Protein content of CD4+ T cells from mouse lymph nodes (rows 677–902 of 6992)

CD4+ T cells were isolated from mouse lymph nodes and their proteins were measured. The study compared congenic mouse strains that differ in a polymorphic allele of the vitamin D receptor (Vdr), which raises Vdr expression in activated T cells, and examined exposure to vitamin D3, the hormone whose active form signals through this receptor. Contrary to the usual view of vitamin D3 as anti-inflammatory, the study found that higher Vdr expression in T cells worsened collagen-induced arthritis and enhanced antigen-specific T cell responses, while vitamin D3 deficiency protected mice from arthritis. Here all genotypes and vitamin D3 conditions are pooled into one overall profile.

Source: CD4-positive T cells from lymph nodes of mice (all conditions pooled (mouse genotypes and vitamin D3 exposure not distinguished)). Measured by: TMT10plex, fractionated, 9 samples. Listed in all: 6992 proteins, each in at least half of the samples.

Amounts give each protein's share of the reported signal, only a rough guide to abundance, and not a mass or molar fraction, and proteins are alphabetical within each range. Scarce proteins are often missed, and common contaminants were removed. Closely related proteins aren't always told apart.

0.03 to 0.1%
Gene name,Name
Aacs,Acetoacetyl-CoA synthetase
Acaa2,"3-ketoacyl-CoA thiolase, mitochondrial"
Acad9,"Complex I assembly factor ACAD9, mitochondrial"
Acat1,"Acetyl-CoA acetyltransferase, mitochondrial"
Adss2,Adenylosuccinate synthetase isozyme 2
Afg2a,ATPase family gene 2 protein homolog A
Ago2,Protein argonaute-2
Aldh2,"Aldehyde dehydrogenase, mitochondrial"
Ankrd17,Ankyrin repeat domain-containing protein 17
Ankrd44,Serine/threonine-protein phosphatase 6 regulatory ankyrin repeat subunit B
Ap1g1,AP-1 complex subunit gamma-1
Ap3b1,AP-3 complex subunit beta-1
Api5,Apoptosis inhibitor 5
Arhgef2,Rho guanine nucleotide exchange factor 2
Arid1a,AT-rich interactive domain-containing protein 1A
Atl3,Atlastin-3
Atp5pb,"ATP synthase peripheral stalk subunit b, mitochondrial"
Baz1a,Bromodomain adjacent to zinc finger domain protein 1A
Bptf,Bromodomain PHD finger transcription factor
Cab39,Calcium-binding protein 39
Capn1,Calpain-1 catalytic subunit
Cast,Calpastatin
Cd5,T-cell surface glycoprotein CD5
Cndp2,Cytosolic non-specific dipeptidase
Copg1,Coatomer subunit gamma-1
Cotl1,Coactosin-like protein
Cpsf1,Cleavage and polyadenylation specificity factor subunit 1
Cpsf2,Cleavage and polyadenylation specificity factor subunit 2
Cul2,Cullin-2
Cul4b,Cullin-4B
Cul5,Cullin-5
Cycs,"Cytochrome c, somatic"
Cyrib,CYFIP-related Rac1 interactor B
Ddx6,Probable ATP-dependent RNA helicase DDX6
Dhfr,Dihydrofolate reductase
Dld,"Dihydrolipoyl dehydrogenase, mitochondrial"
Dnaja2,DnaJ homolog subfamily A member 2
Dnajc3,DnaJ homolog subfamily C member 3
Dnajc7,DnaJ homolog subfamily C member 7
Dnajc8,DnaJ homolog subfamily C member 8
Dnajc9,DnaJ homolog subfamily C member 9
Dnm1l,Dynamin-1-like protein
Dnm2,Dynamin-2
Dnmt3a,DNA (cytosine-5)-methyltransferase 3A
Drg2,Developmentally-regulated GTP-binding protein 2
Dync1li1,Cytoplasmic dynein 1 light intermediate chain 1
Eif3d,Eukaryotic translation initiation factor 3 subunit D
Eif3h,Eukaryotic translation initiation factor 3 subunit H
Elavl1,ELAV-like protein 1
Evl,Ena/VASP-like protein
FAM120A,Constitutive coactivator of PPAR-gamma-like protein 1
Fdps,Farnesyl pyrophosphate synthase
Fen1,Flap endonuclease 1
Fh,"Fumarate hydratase, mitochondrial"
Fkbp3,Peptidyl-prolyl cis-trans isomerase FKBP3
Fkbp5,Peptidyl-prolyl cis-trans isomerase FKBP5
Fxr1,RNA-binding protein FXR1
Fyb1,FYN-binding protein 1
Galk1,Galactokinase
Ganab,Neutral alpha-glucosidase AB
Gapvd1,GTPase-activating protein and VPS9 domain-containing protein 1
Gfm1,"Elongation factor G, mitochondrial"
Gna13,Guanine nucleotide-binding protein subunit alpha-13
Gnl3,Guanine nucleotide-binding protein-like 3
Gpd2,"Glycerol-3-phosphate dehydrogenase, mitochondrial"
Gsn,Gelsolin
H2-L,"H-2 class I histocompatibility antigen, L-D alpha chain"
Helz2,3'-5' exoribonuclease HELZ2
Hmgn5,High mobility group nucleosome-binding domain-containing protein 5
Hspa14,Heat shock 70 kDa protein 14
Hspa4l,Heat shock 70 kDa protein 4L
Iars2,"Isoleucine--tRNA ligase, mitochondrial"
Igf2bp3,Insulin-like growth factor 2 mRNA-binding protein 3
Igtp,Immunity-related GTPase family M protein 3
Ik,Protein Red
Inpp4b,"Type II inositol 3,4-bisphosphate 4-phosphatase"
Ipo7,Importin-7
Iqgap2,Ras GTPase-activating-like protein IQGAP2
Irf4,Interferon regulatory factor 4
Khdrbs1,"KH domain-containing, RNA-binding, signal transduction-associated protein 1"
Letm1,Mitochondrial proton/calcium exchanger protein
Lman2,Vesicular integral-membrane protein VIP36
Lrrc59,Leucine-rich repeat-containing protein 59
Lrrfip1,Leucine-rich repeat flightless-interacting protein 1
Luc7l2,Putative RNA-binding protein Luc7-like 2
Mat2a,S-adenosylmethionine synthase isoform type-2
Me2,"NAD-dependent malic enzyme, mitochondrial"
Mia3,Transport and Golgi organization protein 1 homolog
Mif,Macrophage migration inhibitory factor
Mtdh,Protein LYRIC
Myo9b,Unconventional myosin-IXb
Nans,N-acetylneuraminate-9-phosphate synthase
Ncaph,Condensin complex subunit 2
Ncbp1,Nuclear cap-binding protein subunit 1
Nfkb2,Nuclear factor NF-kappa-B p100 subunit
Nsfl1c,NSFL1 cofactor p47
Nub1,NEDD8 ultimate buster 1
Nup107,Nuclear pore complex protein Nup107
Oat,"Ornithine aminotransferase, mitochondrial"
Oga,Protein O-GlcNAcase
Pdha1,"Pyruvate dehydrogenase E1 component subunit alpha, somatic form, mitochondrial"
Pdhb,"Pyruvate dehydrogenase E1 component subunit beta, mitochondrial"
Pes1,Pescadillo homolog
Pml,Protein PML
Pnpt1,"Polyribonucleotide nucleotidyltransferase 1, mitochondrial"
Ppp5c,Serine/threonine-protein phosphatase 5
Prdx6,Peroxiredoxin-6
Prkca,Protein kinase C alpha type
Pros1,Vitamin K-dependent protein S
Psmb8,Proteasome subunit beta type-8
Psmc6,26S proteasome regulatory subunit 10B
Psmd12,26S proteasome non-ATPase regulatory subunit 12
Ptbp3,Polypyrimidine tract-binding protein 3
Ptk2b,Protein-tyrosine kinase 2-beta
Ptma,Prothymosin alpha
Pum3,Pumilio homolog 3
Ranbp1,Ran-specific GTPase-activating protein
Rap1b,Ras-related protein Rap-1b
Rbm17,Splicing factor 45
Rbm39,RNA-binding protein 39
Rbpj,Recombining binding protein suppressor of hairless
Rnh1,Ribonuclease inhibitor
Rpap3,RNA polymerase II-associated protein 3
Rpl12,Large ribosomal subunit protein uL11
Rpl18,Large ribosomal subunit protein eL18
Rpl19,Large ribosomal subunit protein eL19
Rpl29,Large ribosomal subunit protein eL29
Rpl36a,Large ribosomal subunit protein eL42
Rpl37a,Large ribosomal subunit protein eL43
Rps21,Small ribosomal subunit protein eS21
Rps24,Small ribosomal subunit protein eS24
Rps6ka3,Ribosomal protein S6 kinase alpha-3
Sart1,U4/U6.U5 tri-snRNP-associated protein 1
Sbds,Ribosome maturation protein SBDS
Sec23ip,SEC23-interacting protein
Sec24c,"SEC24 homolog C, COPII coat complex component"
Septin1,Septin-1
Sf1,Splicing factor 1
Sh3gl1,Endophilin-A2
Shmt1,"Serine hydroxymethyltransferase, cytosolic"
Sin3a,Paired amphipathic helix protein Sin3a
Slfn1,Schlafen family member 1
Slk,STE20-like serine/threonine-protein kinase
Snx1,Sorting nexin-1
Snx5,Sorting nexin-5
Sod1,Superoxide dismutase [Cu-Zn]
Sri,Sorcin
Srp54,Signal recognition particle subunit SRP54
Stat6,Signal transducer and transcription activator 6
Stk10,Serine/threonine-protein kinase 10
Stk4,Serine/threonine-protein kinase 4
Sympk,Symplekin
Tap1,Antigen peptide transporter 1
Tfam,"Transcription factor A, mitochondrial"
Timm44,Mitochondrial import inner membrane translocase subunit TIM44
Tra2b,Transformer-2 protein homolog beta
Trip12,E3 ubiquitin-protein ligase TRIP12
Ubap2l,Ubiquitin-associated protein 2-like
Ube2i,SUMO-conjugating enzyme UBC9
Uhrf1,E3 ubiquitin-protein ligase UHRF1
Uqcrc2,"Cytochrome b-c1 complex subunit 2, mitochondrial"
Uso1,General vesicular transport factor p115
Usp14,Ubiquitin carboxyl-terminal hydrolase 14
Utp14a,U3 small nucleolar RNA-associated protein 14 homolog A
Utp15,U3 small nucleolar RNA-associated protein 15 homolog
Utp6,U3 small nucleolar RNA-associated protein 6 homolog
Vapa,Vesicle-associated membrane protein-associated protein A
Vdac3,Non-selective voltage-gated ion channel VDAC3
Vrk1,Serine/threonine-protein kinase VRK1
Wdr75,WD repeat-containing protein 75
Wnk1,Serine/threonine-protein kinase WNK1
Xpnpep1,Xaa-Pro aminopeptidase 1
Xrcc6,X-ray repair cross-complementing protein 6
Ywhab,14-3-3 protein beta/alpha
Ywhag,14-3-3 protein gamma
Zc3hav1,Zinc finger CCCH-type antiviral protein 1

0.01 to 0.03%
Gene name,Protein name
Acsl5,Long-chain-fatty-acid--CoA ligase 5
Adsl,Adenylosuccinate lyase
Akr1c18,Aldo-keto reductase family 1 member C18
Arhgef6,Rho guanine nucleotide exchange factor 6
Ascc3,Activating signal cointegrator 1 complex subunit 3
Atm,Serine-protein kinase ATM
Casp8,Caspase-8
Chd1,Chromodomain-helicase-DNA-binding protein 1
Cul3,Cullin-3
Cyb5r3,NADH-cytochrome b5 reductase 3
Efl1,Elongation factor-like GTPase 1
Gimap4,GTPase IMAP family member 4
Gimap9,GTPase IMAP family member 9
Gnb2,Guanine nucleotide-binding protein G(I)/G(S)/G(T) subunit beta-2
Idh3b,Isocitrate dehydrogenase
Igf2r,Cation-independent mannose-6-phosphate receptor
Impa1,Inositol monophosphatase 1
Ints1,Integrator complex subunit 1
Ipo9,Importin-9
Luc7l3,Luc7-like protein 3
Magoh/Magohb,Protein mago nashi homolog
Mapre1,Microtubule-associated protein RP/EB family member 1
Mov10,Putative helicase MOV-10
Nomo1,BOS complex subunit NOMO1
Nxf1,Nuclear RNA export factor 1
Pcnt,Pericentrin
Pitpna,Phosphatidylinositol transfer protein alpha isoform
Por,NADPH--cytochrome P450 reductase
Prkar1a,cAMP-dependent protein kinase type I-alpha regulatory subunit
Prkdc,DNA-dependent protein kinase catalytic subunit
Prpf31,U4/U6 small nuclear ribonucleoprotein Prp31
Prrc2a,Protein PRRC2A
Ptpn11,Tyrosine-protein phosphatase non-receptor type 11
Rab14,Ras-related protein Rab-14
Rab7a,Ras-related protein Rab-7a
Rpl9,Large ribosomal subunit protein uL6
Rps17,Small ribosomal subunit protein eS17
Sap18,Histone deacetylase complex subunit SAP18
Sf3a3,Splicing factor 3A subunit 3
Snw1,SNW domain-containing protein 1
Stmn1,Stathmin
Swap70,Switch-associated protein 70
Tbc1d1,TBC1 domain family member 1
Tmod3,Tropomodulin-3
Vbp1,Prefoldin subunit 3
Vcl,Vinculin
Wapl,Wings apart-like protein homolog
Wdr3,WD repeat-containing protein 3
Zc3h11a,Zinc finger CCCH domain-containing protein 11A
Zfr,Zinc finger RNA-binding protein